CLIC2 Chloride intracellular channel protein 2, Homo sapiens

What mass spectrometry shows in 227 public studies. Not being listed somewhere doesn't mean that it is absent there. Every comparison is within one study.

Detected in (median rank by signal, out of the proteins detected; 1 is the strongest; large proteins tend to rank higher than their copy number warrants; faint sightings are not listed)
- mature monocyte-derived dendritic cells — #350 of 3800 (1 study)
- monocyte-derived mature dendritic cells — #400 of 3900 (1 study)
- monocyte-derived mature dendritic cells (Homo sapiens with Human alphaherpesvirus 2) — #410 of 3900 (1 study)
- monocyte-derived mature dendritic cells (Homo sapiens with Human alphaherpesvirus 1) — #440 of 3900 (1 study)
- mature monocyte-derived dendritic cells (Homo sapiens with human herpesvirus 2) — #460 of 3800 (1 study)
- H460 cells — #630 of 6500 (1 study)
- KMS-34 cells — #550 of 4700 (1 study)
- mature monocyte-derived dendritic cells (Homo sapiens with human herpesvirus 1) — #500 of 3800 (1 study)
- RPMI-8226 cells — #620 of 4900 (3 studies, 600 to 920)
- right atrial appendage — #560 of 3900 (1 study)
- mobilized peripheral blood CD34+ cells — #890 of 8300 (1 study)
- monocyte-derived dendritic cells — #470 of 2100 (1 study)
- MEG-01 cells — #930 of 7300 (2 studies, 890 to 970)
- SET-2 cells — #970 of 5900 (1 study)
- bone marrow reticulocytes — #610 of 1700 (1 study)
- lung — #860 of 3200 (8 studies, middle half 720 to 1300)
- K562 cells — #1200 of 5900 (24 studies, middle half 820 to 1700)
- dermis — #810 of 2500 (2 studies, 740 to 890)
- HCCLM3 cells — #1300 of 5800 (1 study)
- adipose tissue mast cells — #920 of 3000 (1 study)
- heart left ventricle — #1400 of 6800 (2 studies, 1200 to 1700)
- carotid atherosclerotic plaque — #1200 of 4400 (1 study)
- reticulocytes — #600 of 1200 (1 study)
- MM.1S cells — #1400 of 6100 (6 studies, 760 to 2000)
- lymph node — #810 of 2000 (1 study)
- leukemic stem/progenitor cells — #1600 of 7800 (1 study)
- ECRF24 cells — #1100 of 3300 (1 study)
- epithelial cells — #980 of 2900 (1 study)
- T2 cells — #1300 of 4700 (1 study)
- spleen — #1100 of 3200 (1 study)
- circulating osteoprogenitor cells — #1000 of 2900 (1 study)
- thyroid gland — #1200 of 4100 (2 studies, 860 to 1600)
- lung tumor — #1500 of 5700 (4 studies, 960 to 3000)
- mitral valve — #1100 of 3000 (1 study)
- RC-K8 cells — #1800 of 7800 (1 study)
- thyroid — #900 of 2000 (2 studies, 740 to 1100)
- MOLM-13 cells — #1200 of 3800 (1 study)
- LP-1 cells — #1800 of 8100 (1 study)
- hematopoietic stem cells — #1200 of 3500 (1 study)
- jejunal mucosa — #1700 of 6400 (1 study)
- dermal interstitial fluid — #750 of 1300 (1 study)
- tonsil — #1300 of 3600 (2 studies, 1100 to 1400)
- blood — #1200 of 3400 (1 study)
- vertebra — #1600 of 5700 (1 study)
- peripheral blood leukocytes — #1400 of 4100 (1 study)
- CD34+ hematopoietic stem/progenitor cells — #1800 of 7000 (1 study)
- synovial fibroblasts — #1700 of 6000 (1 study)
- skeletal muscle myotubes — #1400 of 3600 (1 study)
- synovial membrane — #1900 of 7000 (1 study)
- meningioma — #1100 of 2100 (1 study)
- macrophages — #1400 of 3900 (1 study)
- alveolar type 2 epithelial cells — #1200 of 2600 (1 study)
- monocyte-derived macrophages — #1700 of 5000 (6 studies, 1100 to 3000)
- myospheres — #1200 of 2500 (1 study)
- pelvis bone marrow — #1800 of 5500 (1 study)
- HCA2 fibroblasts — #1100 of 2000 (1 study)
- breast — #1800 of 5000 (2 studies, 1400 to 2100)
- UT-7 cells — #1900 of 5900 (1 study)
- skin mast cells — #1400 of 2900 (1 study)
- glomeruli — #1600 of 3800 (2 studies, 1100 to 2000)
- AMO-1 cells — #1800 of 5300 (1 study)
- tumor interstitial fluid — #1200 of 2200 (1 study)
- pancreatic tumor — #2400 of 8200 (2 studies, 2000 to 2700)
- vertebra bone marrow — #1900 of 5400 (1 study)
- lung alveoli — #1100 of 1700 (1 study)
- myocardium — #2100 of 6000 (1 study)
- pleura — #2000 of 5500 (1 study)
- SF188 cells — #1400 of 2800 (1 study)
- pelvis — #2000 of 5400 (1 study)
- meninges — #1500 of 3100 (1 study)
- right atrium — #2000 of 5200 (2 studies, 1800 to 2300)
- aortic valve — #1800 of 3800 (1 study)
- left atrium — #2100 of 5300 (1 study)
- skin tumor — #2300 of 6500 (1 study)
- bone marrow plasma cells — #2000 of 4900 (2 studies, 1800 to 2200)
- subcutaneous adipose tissue — #2000 of 4800 (2 studies, 1200 to 2800)
- skull — #1900 of 4200 (2 studies, 1800 to 2000)
- HEL92.1.7 cells — #2200 of 5800 (1 study)
- colorectal tumor — #2400 of 6600 (2 studies, 2200 to 2600)
- glomerulus — #1300 of 1900 (3 studies, 860 to 2800)
- KG-1a cells — #2300 of 6000 (1 study)
- H4 cells — #2200 of 5100 (1 study)
- melanoma tumor — #1600 of 2700 (1 study)
- temporal artery — #2000 of 4200 (1 study)
- skin — #1800 of 3600 (6 studies, 1200 to 2400)
- left ventricle — #2200 of 5000 (5 studies, 1800 to 3200)
- colon — #2200 of 4800 (3 studies, 1800 to 2900)
- muscle-tendon tissue — #1800 of 3000 (1 study)
- ileum — #2000 of 3500 (1 study)
- SD-1 cells — #2500 of 5700 (1 study)
- kidney cortex — #2700 of 6200 (1 study)
- liver — #2400 of 4900 (14 studies, middle half 2000 to 2700)
- NCI-H660 cells — #3400 of 9500 (1 study)
- A1847 cells — #2300 of 4400 (1 study)
- heart — #2300 of 4300 (2 studies, 1900 to 2700)
- adrenal gland — #2900 of 6900 (2 studies, 2300 to 3600)
- pancreatic islets — #3000 of 6900 (1 study)
- occipital artery — #2400 of 4200 (1 study)
- pancreatic stroma — #2700 of 5300 (1 study)
- soleus muscle — #2200 of 3600 (1 study)
- olfactory mucosa — #2100 of 3300 (1 study)
- kidney — #2400 of 4200 (4 studies, 640 to 3400)
- colon mucosa — #2300 of 3700 (4 studies, 1800 to 2500)
- skeletal muscle — #2500 of 4400 (2 studies, 2400 to 2500)
- dermal fibroblasts — #3200 of 7200 (2 studies, 2400 to 4100)
- HUVEC — #3600 of 8500 (1 study)
- urinary bladder — #2600 of 4600 (1 study)
- umbilical vein endothelial cells — #2800 of 5400 (3 studies, 1500 to 4400)
- cultured adipocytes — #3000 of 6000 (1 study)
- exocrine pancreas — #3000 of 5800 (2 studies)
- skull bone marrow — #2600 of 4300 (1 study)
- HEL cells — #2900 of 5500 (1 study)
- JJN-3 cells — #3700 of 8400 (1 study)
- H441 cells — #3500 of 7700 (2 studies, 2000 to 5100)
- melanoma — #3100 of 6100 (2 studies, 3100 to 3200)
- OVCAR-8 cells — #3100 of 6000 (1 study)
- femoral artery — #2500 of 3600 (1 study)
- kidney tubulointerstitium — #3500 of 6800 (1 study)
- medulloblastoma — #3600 of 7200 (1 study)
- skin organoid epidermis — #3600 of 7100 (1 study)
- thoracic aorta — #3600 of 6800 (1 study)
- interventricular septum — #3200 of 5400 (1 study)
- astrocytes (Homo sapiens with Human immunodeficiency virus 1 with Severe acute respiratory syndrome coronavirus 2) — #3400 of 5600 (1 study)
- astrocytes (Homo sapiens with Severe acute respiratory syndrome coronavirus 2) — #3400 of 5600 (1 study)
- blood outgrowth endothelial cells — #4300 of 8300 (1 study)
- exocrine pancreas parenchyma — #3700 of 5900 (1 study)
- liver metastasis — #4000 of 7000 (1 study)
- head and neck squamous cell carcinoma tumor — #4600 of 9200 (1 study)
- liver sinusoidal endothelial cells — #4000 of 6800 (1 study)
- pancreas — #3600 of 5500 (2 studies, 2900 to 4200)
- liver endothelial cells — #4500 of 8400 (1 study)
- peripheral blood mononuclear cells — #4100 of 6600 (1 study)
- esophagus — #3900 of 6000 (1 study)
- OPM-2 cells — #4600 of 8100 (1 study)
- astrocytes — #3800 of 5600 (1 study)
- cardiac endothelial cells — #5000 of 8400 (1 study)
- mesenchymal stem cells — #4500 of 6800 (1 study)
- ovarian tumor — #4800 of 7300 (3 studies, 4000 to 5900)
- kidney endothelial cells — #5200 of 8500 (1 study)
- articular chondrocytes — #4900 of 7200 (1 study)
- colon organoids — #5100 of 7500 (1 study)
- aortic endothelial cells — #5500 of 8600 (1 study)

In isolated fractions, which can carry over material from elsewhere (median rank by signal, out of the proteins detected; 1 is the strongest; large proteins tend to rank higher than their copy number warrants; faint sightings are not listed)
- K562 cells, lysosomal insoluble fraction — #200 of 3600 (1 study)
- lung, soluble fraction — #390 of 2300 (1 study)
- K562 cells, lysosomes — #600 of 3700 (1 study)
- MCF10A cells, extracellular vesicles — #580 of 2100 (1 study)

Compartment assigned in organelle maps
- cytosol — NCI-H2009 cells

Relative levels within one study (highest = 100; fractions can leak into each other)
- HBMEC/ciB cells plasma membrane 100, HBMEC/ciB cells crude membranes 45, hCMEC/D3 cells plasma membrane 11, hCMEC/D3 cells crude membranes 10
- Kupffer cells 100, liver sinusoidal endothelial cells 19
- SET-2 cells 100, UT-7 cells 34, HEL92.1.7 cells 26, KG-1a cells 25, down to SD-1 cells 22
- RPMI-7951 cells 100, A375 cells 9, SK-MEL-3 cells 8, G-361 cells 7, down to SH-4 cells 5
- CCRF-SB cells 100, COG-LL-356h cells 90, BE-13 cells 79, MOLT-3 cells 21, down to MOLT-16 cells 10
- U2OS cells 100, RPE1 cells 7, HEK293T cells 6, HCT116 cells 5
- K562 cells 100
- MM.1S cells extracellular vesicles 100, U266 cells extracellular vesicles 10, H929 cells extracellular vesicles 2
- K562 cells 100, U2OS cells 4, Jurkat cells 1, RKO cells 1, down to MCF7 cells 1
- bone marrow reticulocytes 100, reticulocytes 49, red blood cells 17
- K562 cells 100, MOLM-16 cells 50, NOMO-1 cells 1

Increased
- human ASC/TERT1 adipose-derived mesenchymal stem cells carrying an empty vector; osteogenic induction for 14 days vs growth medium (day 0), mock control cells: 3.3-fold (n=3)
- primary human brain astrocytes cultured from healthy cortical tissue; SARS-CoV-2 infection vs mock: 1.4-fold (n=3)
- primary human brain astrocytes cultured from healthy cortical tissue; HIV-1 and SARS-CoV-2 co-infection vs mock: 1.4-fold (n=3)
- primary B cells isolated from human peripheral blood and cultured; EBV infection (2 days) vs uninfected: 2.4-fold (n=3)
- primary B cells isolated from human peripheral blood and cultured; EBV infection (4 days) vs uninfected: 3.8-fold (n=3)
- primary B cells isolated from human peripheral blood and cultured; EBV infection (7 days) vs uninfected: 11-fold (n=3)
- primary B cells isolated from human peripheral blood and cultured; EBV infection (14 days) vs uninfected: 26-fold (n=3)
- primary B cells isolated from human peripheral blood and cultured; EBV infection (28 days) vs uninfected: 42-fold (n=3)
- human bone marrow reticulocytes vs human circulating reticulocytes isolated from peripheral blood; bone marrow (immature) reticulocytes vs circulating reticulocytes: 1.7-fold (n=4)
- normal human dermal fibroblasts cultured in vitro; conversion into adipocyte-like cells vs non-converted fibroblasts: 8.8-fold (n=6)
- FACS-sorted erythroid cells from in vitro differentiation of human CD34+ hematopoietic stem and progenitor cells; orthochromatic stage vs polychromatophilic stage: 2.1-fold (n=4)
- secreted proteins in serum-free conditioned medium of human HS-5 bone marrow stromal cells; LYN knockout vs wild type: quantified only in LYN KO (n=3)
- human HT-1080 fibrosarcoma cells; elesclomol with CuCl2 vs vehicle (DMSO): 1.4-fold (n=3)
- cultured human umbilical vein endothelial cells; interferon gamma vs untreated: 4.1-fold (n=3)
- human imBMEP-A immortalized bone marrow erythroid progenitor cells; day 7 vs day 0 of differentiation: 14-fold (n=8)
- cultured human kidney endothelial cells; interferon gamma vs untreated: 5.3-fold (n=3)
- FACS-sorted green-labelled human M1B26 cells (transformed MCF10A derivative) vs FACS-sorted red-labelled human MCF10A breast epithelial cells; transformed M1B26 cells vs MCF10A cells: 3.4-fold (n=5)
- human MDA-MB-231 breast cancer cells; palbociclib (7 days) vs DMSO, in serum-containing medium: 2.8-fold (n=2)
- human MDA-MB-231 breast cancer cells; palbociclib (7 days) vs DMSO, serum-free medium for the last 24 h: 2.4-fold (n=3)
- human NCI-H1944 lung adenocarcinoma cells; IFN-γ (24 h) vs no IFN-γ, both with negative control siRNA: 2.4-fold (n=3)
- human NCI-H1944 lung adenocarcinoma cells; IFN-γ (48 h) vs no IFN-γ, both with negative control siRNA: 2.6-fold (n=3)
- human NCI-H1944 lung adenocarcinoma cells; IFN-γ (24 h) vs no IFN-γ, both with PTP4A1 siRNA: 2.8-fold (n=3)
- human NCI-H1944 lung adenocarcinoma cells; IFN-γ (48 h) vs no IFN-γ, both with PTP4A1 siRNA: 3.5-fold (n=3)
- human OPM2 multiple myeloma cells; 3 nM carfilzomib (16 h) vs DMSO: 1.6-fold (n=3)
- human RC-K8 lymphoma cell clones; ZNF217 knockout vs wild type: 2.7-fold (n=4)
- human U2OS cells; EL133 vs DMSO: 1.9-fold (n=4)
- human U2OS cells; Bardoxolone vs DMSO: 1.5-fold (n=4)

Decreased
- adrenal gland tissue from children; adrenocortical tumour vs normal adrenal tissue: 1.6-fold (n=32)
- surgically resected breast tissue from patients with triple-negative breast cancer; triple-negative breast tumor vs matched adjacent non-tumor tissue: 2.5-fold (n=9)
- colon tissue from colorectal cancer patients; colorectal cancer tumor vs adjacent normal tissue: 1.9-fold (n=45)
- human HCC827 lung adenocarcinoma cells; gefitinib-resistant HCC827/GR vs parental HCC827: quantified only in HCC827 parental (n=3)
- human induced pluripotent stem cells 201B7 vs human dermal fibroblasts HDF1388 in culture; iPSC 201B7 vs parental dermal fibroblasts: quantified only in Fibroblasts (n=3)
- liver tissue from patients with hepatocellular carcinoma; hepatocellular carcinoma tumor vs adjacent non-tumor tissue: 2.3-fold (n=124)
- immune cell-depleted cell pellets (tumor, hepatocyte and stromal cells) from liver tissue of patients with hepatocellular carcinoma; hepatocellular carcinoma tumor vs adjacent non-tumorous liver: 1.5-fold (n=29)
- lung tissue biopsies from adult patients; idiopathic pulmonary fibrosis vs control: 2-fold (n=11)
- surgically resected lung tissue from lung adenocarcinoma patients; lung adenocarcinoma vs matched adjacent normal lung: 4.6-fold (n=22)
- lung tissue of non-small cell lung cancer patients; lung tumor vs normal tumor-adjacent tissue: 3.7-fold (n=25)
- soluble protein fraction of human lung tissue; idiopathic pulmonary fibrosis vs non-ILD control: 2.9-fold (n=5)
- early-stage non-small cell lung cancer tumours; squamous cell carcinoma vs adenocarcinoma: 1.6-fold (n=32)
- early-stage non-small cell lung cancer tumours; large cell neuroendocrine carcinoma vs adenocarcinoma: 1.5-fold (n=10)
- in vitro polarized macrophages derived from blood monocytes of healthy donors; M1 polarization (LPS + IFN-gamma) vs M2 polarization (IL-4 + IL-13): 1.5-fold (n=3)
- monocyte-derived myeloid cells from healthy human blood donors; CAF-induced MDSC vs immature dendritic cells: 6.8-fold (n=3)
- human erythrocytes isolated from peripheral blood vs human circulating reticulocytes isolated from peripheral blood; erythrocytes vs circulating reticulocytes: 2.7-fold (n=4)
- full-thickness skin biopsies from leg wounds of healthy older adults; 2 days after wounding vs 1 day after wounding: 1.4-fold (n=14)
- full-thickness skin biopsies from leg wounds of healthy older adults; 7 days after wounding vs 1 day after wounding: 1.6-fold (n=14)
- extracellular vesicles from human U266 multiple myeloma cells vs extracellular vesicles from human MM.1s multiple myeloma cells; U266 EVs vs MM.1s EVs: 9.7-fold (n=3)
- uterine fibroid tissue from women undergoing surgery vs uterine myometrium tissue from women undergoing surgery for uterine fibroids; fibroid vs myometrium: 1.4-fold (n=39)

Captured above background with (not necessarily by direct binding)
- primary high-grade serous ovarian cancer cells derived from patient ascites and cultured ex vivo; 3D spheres enriched for cancer stem cells vs adherent 2D culture: 2.7-fold (n=10)

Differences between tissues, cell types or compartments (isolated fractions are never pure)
- Homo sapiens; primary adipocytes vs stromal vascular fraction: 2.5-fold lower (n=7)
- Homo sapiens CD4+ T cells; membrane/organelle fraction vs cytosol, resting cells: 1.9-fold lower (n=3)
- Homo sapiens HBMEC/ciB cells; plasma membrane vs crude membrane in HBMEC/ciB cells: 2.1-fold higher (n=3)
- Homo sapiens plasma membrane; HBMEC/ciB vs hCMEC/D3 plasma membrane: 9.2-fold higher (n=3)
- Homo sapiens; subacromial bursa vs supraspinatus tendon: 1.8-fold higher (n=7)
- Homo sapiens; fibroblast-like synoviocytes vs mesenchymal stromal cells: 56-fold higher (n=5)